# At3g05500, REF/SRPP-like protein At3g05500 in Arabidopsis thaliana

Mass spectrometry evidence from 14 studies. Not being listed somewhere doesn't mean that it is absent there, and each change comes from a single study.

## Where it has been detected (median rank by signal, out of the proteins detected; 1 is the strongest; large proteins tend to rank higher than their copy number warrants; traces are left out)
- shoot; #1100 of 6100 (2 studies, 520 to 1700)
- cultured cells; #1100 of 5100 (2 studies, 800 to 1300)
- root; #1400 of 7600 (3 studies, 720 to 4900)
- whole plant; #2500 of 7700 (2 studies, 2000 to 2900)
- seed; #2900 of 7800 (1 study)
- leaf; #2400 of 4300 (1 study)
- seedling; #2600 of 4900 (3 studies, 940 to 2800)

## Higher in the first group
- YFP-AFP2 overexpression vs Col-0 wild type, in dry seeds of Arabidopsis thaliana: 6.8× (n=3)
- YFP-AFP2 overexpression vs dwa1 dwa2 double mutant, both in dwa1 dwa2 background, in dry seeds of Arabidopsis thaliana: 3.2× (n=3)
- nitrogen starvation vs control with nitrogen, in Arabidopsis thaliana Col-0 plants: 6.8× (n=4)
- nitrogen starvation vs control with nitrogen, in atg5 knockout, in Arabidopsis thaliana plants: 2.4× (n=4)
- nitrogen starvation vs control with nitrogen, in atg7 knockout, in Arabidopsis thaliana plants: 3.5× (n=4)
- nitrogen starvation vs control with nitrogen, in atg8 nine-gene mutant, in Arabidopsis thaliana plants: 5.7× (n=4)

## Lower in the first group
- phosphate vs phosphate-starved, in Arabidopsis thaliana suspension cell cultures: 11× (n=4)
- phosphite vs phosphate-starved, in Arabidopsis thaliana suspension cell cultures: 5.8× (n=4)
- phosphate vs phosphite, in Arabidopsis thaliana suspension cell cultures: 1.9× (n=4)
- imbibed (48 h) vs after-ripened seeds, monosomal fraction, in seeds of Arabidopsis thaliana accession Cvi-0: 5.1× (n=3)
- Cvi-0 vs Col-0, imbibed seeds, monosomal fraction, in seeds of Arabidopsis thaliana accession Cvi-0 vs seeds of Arabidopsis thaliana accession Col-0: 4.6× (n=3)
- Cvi-0 vs Col-0, imbibed seeds, polysomal fraction, in seeds of Arabidopsis thaliana accession Cvi-0 vs seeds of Arabidopsis thaliana accession Col-0: 3.4× (n=3)
- 24 h white light vs 0 h (etiolated), in whole seedlings of Arabidopsis thaliana Col-0 grown 3 days in the dark: 1.9× (n=3)
- 48 h white light vs 0 h (etiolated), in whole seedlings of Arabidopsis thaliana Col-0 grown 3 days in the dark: 2.2× (n=3)
- 72 h white light vs 0 h (etiolated), in whole seedlings of Arabidopsis thaliana Col-0 grown 3 days in the dark: 2× (n=3)
- 96 h white light vs 0 h (etiolated), in whole seedlings of Arabidopsis thaliana Col-0 grown 3 days in the dark: 2.1× (n=3)
- carbon starvation vs control with carbon, in Arabidopsis thaliana Col-0 plants: 4.8× (n=4)
- carbon starvation vs control with carbon, in atg7 knockout, in Arabidopsis thaliana plants: 2.6× (n=4)